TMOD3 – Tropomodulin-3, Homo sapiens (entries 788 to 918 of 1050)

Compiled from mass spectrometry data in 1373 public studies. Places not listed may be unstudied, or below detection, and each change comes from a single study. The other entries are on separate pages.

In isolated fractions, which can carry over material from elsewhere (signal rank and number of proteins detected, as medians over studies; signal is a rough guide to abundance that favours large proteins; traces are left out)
neutrophils, cytosol [rank 220 of 1500 (1 study)]
foreskin fibroblasts, nucleus [rank 400 of 4500 (1 study)]
fibroblasts, cytosol [rank 490 of 6100 (1 study)]
platelets, secretome [rank 280 of 1900 (1 study)]
fibroblasts, cytosol (Homo sapiens with Murine respirovirus) [rank 500 of 5900 (1 study)]
U2OS cells, chromatin [rank 440 of 4400 (2 studies, 280 to 600)]
N/TERT keratinocytes, cell surface [rank 360 of 2800 (1 study)]
K562 cells, lysosomal insoluble fraction [rank 430 of 3600 (1 study)]
iPSC-derived cardiac fibroblast matrix, decellularized extracellular matrix [rank 550 of 5700 (1 study)]
U2OS cells, microtubule-enriched residue [rank 390 of 2800 (1 study)]
cerebral cortex, microvessels [rank 620 of 6100 (1 study)]
primary NK cells, extracellular vesicles [rank 340 of 1700 (1 study)]
LS1034 cells, culture medium [rank 630 of 5700 (1 study)]
BxPC-3 cells, culture medium [rank 430 of 2600 (1 study)]
blood plasma, extracellular vesicles [rank 480 of 2700 (2 studies, 360 to 600)]
Jurkat cells, extracellular vesicles [rank 640 of 4600 (1 study)]
K562 cells, lysosomes [rank 610 of 3700 (1 study)]
MDA-MB-231 cells, cytosol [rank 660 of 4200 (1 study)]
16HBE14o- cells, microvesicles [rank 640 of 3800 (1 study)]
iPSC-derived astrocytes, culture medium [rank 580 of 3100 (1 study)]
colorectal cancer cell lines, culture medium [rank 690 of 4100 (1 study)]
HCT116 cells, membranes [rank 680 of 3800 (1 study)]
HBEC34-KT cells, culture medium [rank 790 of 5000 (1 study)]
MDA-MB-231 cells, nucleus [rank 770 of 4600 (1 study)]
BJ fibroblasts, protein aggregates [rank 440 of 1500 (1 study)]
pancreatic cancer cell lines, nucleus [rank 610 of 2800 (1 study)]
HEK293F cells, nucleus [rank 840 of 5100 (1 study)]
glioblastoma cells, culture medium [rank 580 of 2400 (1 study)]
iPSC-derived astrocytes, extracellular vesicles (Homo sapiens with JC polyomavirus) [rank 720 of 3600 (1 study)]
cancer-associated fibroblasts, culture medium [rank 770 of 4100 (1 study)]
fibroblasts, mitochondria [rank 590 of 2300 (1 study)]
iPSC-derived motor neurons, synaptosomes [rank 720 of 3300 (1 study)]
HCT116 cells, nucleus [rank 620 of 2300 (1 study)]
HAP1 cells, nucleus [rank 640 of 2400 (1 study)]
lung cancer cell lines, culture medium [rank 860 of 4100 (1 study)]
pancreatic cancer cell lines, culture medium [rank 870 of 4100 (1 study)]
pancreatic ductal adenocarcinoma cells, secretome [rank 780 of 3100 (1 study)]
IMR-90 cells, soluble fraction [rank 1200 of 7100 (1 study)]
NB-EBC1 cells, plasma membrane [rank 1000 of 5000 (1 study)]
NBL-S cells, plasma membrane [rank 1000 of 4800 (1 study)]
HCT116 cells, cytoplasm [rank 790 of 3000 (2 studies, 660 to 920)]
HEK293 cells, cytosol [rank 870 of 3500 (1 study)]
glioblastoma cells, mitochondria-associated membranes [rank 1300 of 7500 (1 study)]
HUVEC, culture medium [rank 860 of 3100 (1 study)]
iPSC-derived astrocytes, extracellular vesicles [rank 960 of 3600 (1 study)]
BLaER1 cells, chromatin [rank 1100 of 4800 (1 study)]
HEK293 cells, chromatin [rank 1100 of 4500 (1 study)]
nasal epithelial cells, mucus [rank 1000 of 4000 (1 study)]
SK-N-AS cells, plasma membrane [rank 1100 of 4400 (1 study)]
bronchial epithelial cells, mucus [rank 1100 of 4000 (1 study)]
HEK293T cells, microsomes [rank 1400 of 6400 (1 study)]
foreskin fibroblasts, cytoplasm [rank 1400 of 5900 (1 study)]
16HBE14o- cells, microvesicles (Homo sapiens with Mycobacteroides abscessus) [rank 1200 of 4500 (1 study)]
K562 cells, NP-40-soluble fraction [rank 1300 of 5400 (1 study)]
BEAS-2B cells, cytoplasm [rank 1100 of 3800 (1 study)]
Huh7 cells, cytoplasm [rank 1400 of 5700 (1 study)]
Huh7 cells, nucleus [rank 1200 of 4200 (1 study)]
engineered vascular tissue, soluble extract [rank 1700 of 8100 (1 study)]
A549 cells, early endosomes (Homo sapiens with Influenza A virus) [rank 1700 of 7400 (1 study)]
NLF cells, plasma membrane [rank 1300 of 4300 (1 study)]
fibroblasts, nucleus (Homo sapiens with Murine respirovirus) [rank 1600 of 6600 (1 study)]
SW480 cells, culture medium [rank 1400 of 5100 (1 study)]
fibroblasts, nucleus [rank 1700 of 6600 (1 study)]

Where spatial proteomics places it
cytosol [U2OS cells, NCI-H1568 cells, NCI-H2009 cells, THP-1 cells, HaCaT cells, A549 cells]
actin cytoskeleton [U2OS cells, HEK293 cells]

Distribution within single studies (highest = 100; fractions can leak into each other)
BT-20 cells 100, HCC1143 cells 82, MCF7 cells 78, SUM149PT cells 76, down to T47D cells 56
foreskin fibroblasts 100, embryoid bodies 59, induced pluripotent stem cells 54
HT-29 cells 100, induced pluripotent stem cells 42, RKO cells 36
U-937 cells 100, OCI-AML2 cells 98, THP-1 cells 83, Mono-Mac-6 cells 83, down to HL-60 cells 34
RPMI-7951 cells 100, SK-MEL-1 cells 54, G-361 cells 47, A375 cells 46, down to SK-MEL-3 cells 34
SU.86.86 cells 100, KYSE-270 cells 72, COR-L24 cells 52, TT cells 44
fractions of trophectoderm stem cells: whole 100, extracellular vesicles 44
CAL-33 cells 100, SK-N-AS cells 75, Jurkat cells 62, HEK293T cells 37
stromal vascular fraction 100, white adipose tissue 91, adipocytes 31
RPE1 cells 100, U2OS cells 77, HCT116 cells 74, HEK293T cells 38
SNU-387 cells 100, PH5CH hepatocytes 66, Hep3B cells 58, SNU-182 cells 56, down to HepG2 cells 25
A431 cells 100, LPS141 cells 98, NCI-H1975 cells 86, MCF7 cells 84, down to SK-MEL-2 cells 37
SW1990 cells 100, Panc 10.05 cells 66, AsPC-1 cells 54, HPAC cells 51, down to MIA PaCa-2 cells 42
A549 cells 100, U2OS cells 70, GAMG cells 44, HEK293 cells 35, down to K562 cells 14
SNU-387 cells 100, PH5CM-LTb1 cells 73, PH5CH cells 65, PH5CH-LTm cells 62, down to HepG2 cells 25
SK-OV-3 cells 100, IGROV1 cells 75, CaOV3 cells 74, KURAMOCHI cells 71, down to OVSAHO cells 25
fractions of neural stem cells: nucleus 100, cytosol 48, whole 39
fractions of HEK293T cells: microsomes 100, REEP5-positive ER membrane vesicles 66, whole 35
fractions of HEK293T cells: microsomes 100, SEC61b-positive ER membrane vesicles 48, whole 44
fractions of MDA-MB-231 cells: large extracellular vesicles 100, motile vesicles 74, blebbisomes 62, small extracellular vesicles 20

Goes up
doxycycline-induced EWSR1-FLI1 knockdown vs untreated [human A673 Ewing sarcoma cells with doxycycline-inducible EWSR1-FLI1 shRNA]: 1.7-fold (n=3)
about 31-33 weeks vs about 20 weeks of gestation [albumin-depleted amniotic fluid from pregnant women]: 1.5-fold (n=7)
activated platelet-rich plasma vs platelet-poor plasma [blood plasma fractions of elderly patients after depletion of abundant proteins]: 5.9-fold (n=32)
hESC-macrophage engraftment vs no macrophages, day 3 [engineered cardiac microtissues from human embryonic stem cell-derived cardiomyocytes and fibroblasts]: 2.5-fold (n=7)
subarachnoid hemorrhage vs control [cerebrospinal fluid from human patients]: 2.4-fold (n=4)
48 h after BCR stimulation vs before stimulation [primary chronic lymphocytic leukemia B cells from peripheral blood of patients, cultured ex vivo]: 1.6-fold (n=6)
96 h after BCR stimulation vs before stimulation [primary chronic lymphocytic leukemia B cells from peripheral blood of patients, cultured ex vivo]: 1.6-fold (n=6)
differentiated cells vs stem cells [differentiated epithelial cells of human colon organoids grown in vitro vs stem cells of human colon organoids grown in vitro]: 1.6-fold (n=3)
SDHA knockout vs control [human HEK293 cells]: 1.6-fold (n=3)
day 12 of hepatogenic differentiation vs day 0 undifferentiated [human induced pluripotent stem cells undergoing hepatogenic differentiation]: 1.6-fold (n=4)
HNF4A DNA-binding domain deletion vs wild type, at day 9 [hepatic progenitor cells (day 9 of differentiation) derived from human embryonic stem cells]: 1.8-fold (n=4)
HNF4A SUMO consensus motif mutant (K365R, D367A) vs wild type, at day 9 [hepatic progenitor cells (day 9 of differentiation) derived from human embryonic stem cells]: 1.7-fold (n=4)
induced hepatocytes vs iPSCs, both control [induced hepatocytes differentiated from human iPSCs in culture vs human induced pluripotent stem cells]: 2.9-fold (n=5)
day 2 vs day 0 of neuronal differentiation [H9 human embryonic stem cells differentiating into induced neurons by NGN2 induction]: 1.3-fold (n=2)
aneurysm tissue without thrombus vs control aorta [infrarenal abdominal aorta tissue from human adults]: 2.9-fold (n=5)
JC polyomavirus infection (day 21) vs mock infection [small extracellular vesicles from the supernatant of human iPSC-derived astrocytes]: 1.6-fold (n=4)
pro-fibrotic conditions (no bFGF, higher seeding density) vs control (bFGF) [decellularized extracellular matrix deposited by iPSC-derived cardiac fibroblasts]: 2.9-fold (n=3)
day 17 of differentiation vs day 0 [human induced pluripotent stem cells differentiated into keratinocytes in culture]: 2.2-fold (n=5)
day 9 of differentiation vs day 0 iPSCs [human Ff-I01 iPSCs differentiated into hepatocyte-like cells in 2D culture]: 1.5-fold (n=3)
day 11 of differentiation vs day 0 iPSCs [human Ff-I01 iPSCs differentiated into hepatocyte-like cells in 2D culture]: 1.9-fold (n=3)
day 13 of differentiation vs day 0 iPSCs [human Ff-I01 iPSCs differentiated into hepatocyte-like cells in 2D culture]: 2.2-fold (n=3)
day 17 of differentiation vs day 0 iPSCs [human Ff-I01 iPSCs differentiated into hepatocyte-like cells in 2D culture]: 2.6-fold (n=2)
day 21 of differentiation vs day 0 iPSCs [human Ff-I01 iPSCs differentiated into hepatocyte-like cells in 2D culture]: 2.3-fold (n=3)
severe alcohol-related hepatitis vs healthy liver [RIPA-soluble protein fraction of human liver tissue]: 1.8-fold (n=11)
10 nM R1881 vs ethanol vehicle [human LNCaP cells grown in charcoal-stripped serum medium]: 1.6-fold (n=3)
long-term estrogen-deprived (LTED) vs parental, both serum-starved and unstimulated [human MCF7 breast cancer cells]: 7.1-fold (n=3)
long-term estrogen-deprived (LTED) cells in their own estrogen-free medium vs parental cells in normal medium [human MCF7 breast cancer cells]: 7.6-fold (n=3)
long-term estrogen deprivation vs parental regular medium [human MCF7 breast cancer cells]: 5.6-fold (n=3)
palbociclib (7 days) vs DMSO [serum-free culture medium of human MDA-MB-231 breast cancer cells]: 1.4-fold (n=3)
doxycycline-induced EWSR1-FLI1 knockdown vs untreated [human MHH-ES-1 Ewing sarcoma cells with doxycycline-inducible EWSR1-FLI1 shRNA]: 1.6-fold (n=3)
TGFb1 (20 ng/ml, 5 h) vs untreated, both with control siRNA [conditioned medium of immortalized Duchenne muscular dystrophy human myotubes]: 2.9-fold (n=3)
TGFb1 (20 ng/ml, 5 h) vs untreated, both with SETDB1 knockdown [conditioned medium of immortalized Duchenne muscular dystrophy human myotubes]: 2.4-fold (n=3)
pancreatic ductal adenocarcinoma vs normal [formalin-fixed paraffin-embedded pancreas tissue from people]: 1.7-fold (n=9)
day 8 vs day 0 of neuronal induction, 2D culture [human ReNcell neural stem cells differentiated into neurons]: 1.3-fold (n=2)
ELX/TEZ/IVA treatment vs baseline before treatment [sputum of people with cystic fibrosis]: 2.1-fold (n=23)
BAP1 overexpression vs control, after syncytiotrophoblast differentiation [syncytiotrophoblasts differentiated in culture from human trophoblast stem cells]: 1.7-fold (n=3)
TNF plus cycloheximide (24 h) vs before treatment [culture supernatant of human THP-1 cells]: 5-fold (n=4)
squamous cell carcinoma vs basal cell carcinoma [tumour interstitial fluid from human skin tumour biopsies]: 1.7-fold (n=7)
H2O2 (60 min) vs untreated [chromatin fraction of human U2OS cells]: 1.7-fold (n=4)
reconditioning with whole blood vs decellularized [tissue-engineered human veins]: 1.5-fold (n=15)

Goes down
22Rv1 prostate cancer cells vs benign RWPE-1 cells, both in MEM [human 22Rv1 prostate cancer cells vs human RWPE-1 benign prostate epithelial cells]: 2.2-fold (n=3)
actinomycin D + nutlin-3a vs untreated [human A549 lung carcinoma cells (lysate)]: 2.8-fold (n=3)
EBV infection (2 days) vs uninfected [primary B cells isolated from human peripheral blood and cultured]: 1.5-fold (n=3)
EBV infection (4 days) vs uninfected [primary B cells isolated from human peripheral blood and cultured]: 1.5-fold (n=3)
EBV infection (7 days) vs uninfected [primary B cells isolated from human peripheral blood and cultured]: 1.4-fold (n=3)
EBV infection (14 days) vs uninfected [primary B cells isolated from human peripheral blood and cultured]: 1.4-fold (n=3)